CADM4 (Cell adhesion molecule 4), Homo sapiens (entries 1 to 174 of 349)

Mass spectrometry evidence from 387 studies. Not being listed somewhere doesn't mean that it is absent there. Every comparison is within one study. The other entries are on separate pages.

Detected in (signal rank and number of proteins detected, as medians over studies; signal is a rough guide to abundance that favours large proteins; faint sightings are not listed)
* motor cortex | rank 130 of 3000 (1 study)
* brainstem | rank 170 of 4000 (1 study)
* urine | rank 95 of 730 (15 studies, middle half 83 to 120)
* trigeminal ganglion | rank 180 of 2300 (1 study)
* stem cell-derived islets | rank 330 of 4700 (1 study)
* cerebellum | rank 340 of 3700 (5 studies, 180 to 680)
* white matter | rank 310 of 2600 (5 studies, 210 to 1500)
* entorhinal cortex | rank 450 of 4800 (1 study)
* perirhinal cortex | rank 460 of 4900 (1 study)
* cerebrospinal fluid | rank 180 of 720 (30 studies, middle half 160 to 240)
* cerebral cortex | rank 510 of 5500 (5 studies, 210 to 1500)
* temporal cortex | rank 490 of 4800 (2 studies, 430 to 550)
* substantia nigra | rank 430 of 3200 (4 studies, 260 to 460)
* sural nerve | rank 240 of 920 (1 study)
* CA1 region of hippocampus | rank 590 of 5300 (1 study)
* glioblastoma cells | rank 750 of 6400 (3 studies, 350 to 4800)
* hippocampus | rank 630 of 4100 (4 studies, 540 to 970)
* dentate gyrus | rank 700 of 4900 (1 study)
* vestibular schwannoma | rank 230 of 530 (1 study)
* medulla oblongata | rank 560 of 2900 (1 study)
* premotor cortex | rank 670 of 3700 (1 study)
* peripheral nerve | rank 240 of 450 (1 study)
* brain | rank 760 of 4500 (4 studies, 190 to 1000)
* olfactory bulb | rank 650 of 3000 (2 studies, 330 to 960)
* MelJuSo cells | rank 980 of 6700 (1 study)
* medulloblastoma tumor | rank 1100 of 8300 (1 study)
* occipital cortex | rank 780 of 3800 (1 study)
* frontal cortex | rank 760 of 3500 (6 studies, 210 to 1000)
* temporal artery | rank 830 of 4200 (1 study)
* vitreous humor | rank 340 of 650 (2 studies, 260 to 420)
* parietal cortex | rank 830 of 3700 (1 study)
* glioblastoma primary cells | rank 800 of 3200 (1 study)
* WaGa cells (Homo sapiens with Merkel cell polyomavirus) | rank 930 of 4200 (1 study)
* bronchoalveolar lavage fluid | rank 640 of 2000 (1 study)
* Purkinje cells | rank 860 of 3400 (1 study)
* sensorimotor cortex | rank 850 of 3200 (1 study)
* aqueous humor | rank 410 of 740 (4 studies, 320 to 440)
* MD55A3 cells | rank 1400 of 7700 (1 study)
* brain parenchyma | rank 390 of 570 (1 study)
* telencephalic organoids | rank 1300 of 5900 (1 study)
* prefrontal cortex | rank 710 of 1600 (3 studies, 240 to 1700)
* hippocampal graft (Homo sapiens with Mus musculus) | rank 1500 of 7600 (1 study)
* high-grade glioma | rank 1000 of 3500 (2 studies, 700 to 1400)
* iPSC-derived dopaminergic neurons | rank 1700 of 8800 (1 study)
* middle temporal gyrus | rank 1000 of 3200 (1 study)
* jejunal enteroids | rank 1500 of 6700 (1 study)
* neuroblastoma cells | rank 540 of 800 (1 study)
* iPSC-derived midbrain dopaminergic neurons | rank 1600 of 6800 (2 studies, 1200 to 1900)
* VL-17A cells | rank 1500 of 6100 (1 study)
* sweat | rank 600 of 920 (2 studies, 600 to 610)
* pluripotent stem cell-derived neurons | rank 1300 of 4100 (1 study)
* brain organoids (Homo sapiens with Oropouche virus) | rank 1500 of 5200 (1 study)
* melanoma cells | rank 1700 of 7400 (1 study)
* ARPE-19 cells | rank 1900 of 8300 (1 study)
* LN-229 cells | rank 1100 of 2900 (1 study)
* temporal lobe | rank 1300 of 3800 (1 study)
* cerebellar cortex | rank 840 of 1500 (1 study)
* amygdala | rank 910 of 1700 (1 study)
* PeTa cells | rank 1400 of 3700 (1 study)
* medulloblastoma | rank 2000 of 7700 (2 studies, 1100 to 2900)
* Huh7 cells (Homo sapiens with MERS coronavirus) | rank 2000 of 6900 (1 study)
* meninges | rank 1400 of 3100 (1 study)
* iPSC-derived cortical neurons | rank 1800 of 5500 (2 studies, 1500 to 2100)
* neurons | rank 1900 of 5800 (1 study)
* cortical organoids | rank 1800 of 4900 (4 studies, 1400 to 1800)
* double-positive cells | rank 1900 of 5800 (1 study)
* cortical plate | rank 1300 of 2600 (1 study)
* kidney | rank 1600 of 3800 (2 studies, 1500 to 1700)
* ventricular zone | rank 1300 of 2600 (1 study)
* tear fluid | rank 1200 of 2100 (2 studies, 1000 to 1400)
* cerebral organoids | rank 2100 of 6100 (5 studies, 1800 to 2800)
* kidney tubules | rank 1900 of 5000 (1 study)
* midbrain organoids | rank 1800 of 4400 (2 studies, 1500 to 2100)
* iPSC-derived neural cells | rank 2500 of 8300 (1 study)
* differentiated neural progenitor cells | rank 2200 of 5900 (1 study)
* induced neurons | rank 2300 of 6400 (5 studies, 950 to 3600)
* iPSC-derived astrocytes (Homo sapiens with JC polyomavirus) | rank 2500 of 7600 (1 study)
* craniopharyngioma | rank 1800 of 3600 (1 study)
* SW480 cells | rank 2700 of 7900 (5 studies, 1500 to 4800)
* iPSC-derived neurons | rank 2600 of 6900 (5 studies, 1400 to 4100)
* iPSC-derived retinal pigment epithelium | rank 2700 of 7600 (1 study)
* neural stem cells | rank 2800 of 8400 (2 studies, 2000 to 3600)
* adrenal gland | rank 2500 of 6300 (1 study)
* olfactory mucosa | rank 1800 of 3300 (1 study)
* neuroepithelial stem cells | rank 1800 of 3200 (1 study)
* enteroids | rank 2500 of 6300 (1 study)
* frontal lobe | rank 1700 of 3000 (1 study)
* granulosa cells | rank 2200 of 4600 (3 studies, 2100 to 2800)
* kidney cortex | rank 2200 of 4600 (2 studies, 1600 to 2700)
* retina | rank 2100 of 4100 (2 studies, 1400 to 2700)
* OV231 cells | rank 2700 of 7200 (1 study)
* ReN-derived astrocytes | rank 1600 of 2300 (1 study)
* KYSE-270 cells | rank 3000 of 8300 (1 study)
* ERα-CALUX cells | rank 2300 of 4700 (1 study)
* MDA-MB-468 cells | rank 3200 of 8800 (2 studies, 3000 to 3300)
* exocrine pancreas | rank 2800 of 6700 (1 study)
* U2OS cells | rank 2600 of 5900 (14 studies, middle half 1700 to 3100)
* kidney organoids | rank 2000 of 3500 (1 study)
* iPSC-derived astrocytes | rank 2900 of 6800 (3 studies, 2800 to 3500)
* Merkel cell carcinoma xenograft tumor (Homo sapiens with Mus musculus) | rank 3600 of 11000 (1 study)
* kidney tubulointerstitium | rank 2900 of 6800 (1 study)
* C-28/I2 cells | rank 2300 of 3800 (1 study)
* iPSC-derived neuronal cells | rank 3200 of 7600 (1 study)
* glioma stem cells | rank 3400 of 8500 (2 studies, 3000 to 3900)
* COR-L24 cells | rank 3400 of 8500 (1 study)
* A431 cells | rank 3400 of 8000 (2 studies, 3000 to 3700)
* iPSC-derived podocytes | rank 2200 of 3400 (1 study)
* Ishikawa cells | rank 3100 of 6800 (1 study)
* PEO1 cells | rank 3000 of 6300 (1 study)
* Huh7 cells (Homo sapiens with SARS coronavirus) | rank 3100 of 6500 (1 study)
* HepG2 cells | rank 3500 of 7800 (9 studies, middle half 3300 to 3800)
* A673 cells | rank 3100 of 5900 (2 studies, 2900 to 3200)
* LX-2 cells | rank 3400 of 7300 (2 studies, 3100 to 3700)
* DKFZ-BT66 cells | rank 3000 of 5700 (1 study)
* pancreatic islets | rank 3300 of 6900 (1 study)
* LS180 cells | rank 4300 of 11000 (1 study)
* induced hepatocytes | rank 3200 of 5900 (1 study)
* K029A cells | rank 3300 of 6300 (1 study)
* WM239A cells | rank 3500 of 7200 (1 study)
* retinal pigment epithelium | rank 3500 of 7100 (1 study)
* HEK293 cells | rank 3500 of 7200 (14 studies, middle half 2800 to 4600)
* neural progenitor cells | rank 3600 of 7300 (3 studies, 1900 to 4600)
* PC-3 cells | rank 4000 of 9000 (1 study)
* astrocytes (Homo sapiens with Human immunodeficiency virus 1 with Severe acute respiratory syndrome coronavirus 2) | rank 3100 of 5600 (1 study)
* pancreatic duct-like organoids | rank 2800 of 4200 (1 study)
* LGG275 astrocytoma cells | rank 3100 of 5300 (1 study)
* prostate cancer cells | rank 4200 of 9600 (1 study)
* astrocytes | rank 3200 of 5600 (1 study)
* Huh7 cells | rank 3900 of 8200 (5 studies, 1900 to 4600)
* OVCAR-3 cells | rank 3800 of 7300 (1 study)
* anterior lens capsule | rank 3300 of 5500 (1 study)
* HCT116 cells | rank 3700 of 6700 (15 studies, middle half 3000 to 4100)
* astrocytes (Homo sapiens with Severe acute respiratory syndrome coronavirus 2) | rank 3400 of 5600 (1 study)
* A375R cells | rank 3400 of 5600 (1 study)
* brain endothelial cells | rank 4300 of 8500 (1 study)
* cardiac endothelial cells | rank 4300 of 8400 (1 study)
* hESC-derived organoids | rank 3900 of 7200 (1 study)
* ovarian clear cell carcinoma cells | rank 3700 of 6100 (1 study)
* N/TERT-1 keratinocytes | rank 3900 of 6900 (1 study)
* colon organoids | rank 4100 of 7500 (1 study)
* OV81.2 cells | rank 4100 of 7200 (1 study)
* A375 cells | rank 4100 of 7400 (6 studies, 2900 to 5300)
* blood outgrowth endothelial cells | rank 4400 of 8300 (1 study)
* QBI-293 cells | rank 4000 of 7000 (1 study)
* lentoid bodies | rank 4500 of 8700 (1 study)
* iPSC-derived cardiomyocytes | rank 3900 of 6500 (3 studies, 2500 to 4200)
* jejunal mucosa | rank 3900 of 6400 (1 study)
* iPSC-derived cardiac cells | rank 4100 of 6800 (1 study)
* choroid plexus organoids | rank 3900 of 6300 (1 study)
* HAP1 cells | rank 4200 of 7100 (7 studies, 3900 to 5300)
* NCI-H660 cells | rank 4900 of 9500 (1 study)
* induced pluripotent stem cells | rank 4500 of 7900 (8 studies, middle half 3600 to 4900)
* Hep3B2.1-7 cells | rank 4100 of 6600 (1 study)
* T-REx-293 cells | rank 4800 of 8900 (1 study)
* gastric cancer cell lines | rank 4400 of 7500 (1 study)
* lung endothelial cells | rank 4800 of 8500 (1 study)
* fibroblasts | rank 4500 of 7600 (1 study)
* SH-SY5Y cells | rank 4400 of 7300 (2 studies, 4300 to 4500)
* SW620 cells | rank 4600 of 7900 (1 study)
* SNU-C5 cells (Homo sapiens with Escherichia coli) | rank 5000 of 9100 (1 study)
* LS174T cells | rank 4100 of 6000 (1 study)
* aortic endothelial cells | rank 4900 of 8600 (1 study)
* liver endothelial cells | rank 4900 of 8400 (1 study)
* LNCaP cells | rank 4600 of 7600 (2 studies, 4400 to 4900)
* HEK293T cells | rank 4400 of 6700 (4 studies, 2600 to 6500)
* patient-derived tumoroids | rank 4300 of 6600 (1 study)
* intestinal organoid monolayers (Homo sapiens with microbial community) | rank 4300 of 6300 (1 study)
* lung | rank 5400 of 9800 (2 studies, 3800 to 6900)
* SNU-C5 cells | rank 4900 of 8000 (1 study)
* TT cells | rank 4900 of 8100 (1 study)
* renal proximal tubular epithelial cells | rank 4400 of 6400 (1 study)
* renal proximal tubular epithelial cells (Homo sapiens with BK polyomavirus) | rank 4400 of 6400 (1 study)
* HT-29 cells | rank 4900 of 7500 (1 study)
* RKO cells | rank 4700 of 7000 (1 study)